## Zea mays ZEAMMB73_Zm00001d005925, Glucose-6-phosphate isomerase [A0A1D6ERL1]

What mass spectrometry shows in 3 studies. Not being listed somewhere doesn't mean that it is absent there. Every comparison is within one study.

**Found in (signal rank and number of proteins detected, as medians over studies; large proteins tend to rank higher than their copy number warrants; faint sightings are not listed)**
root — rank 600 of 2200 (1 study)
root (Zea mays with Herbaspirillum seropedicae) — rank 570 of 1000 (1 study)
leaf — rank 800 of 1700 (1 study)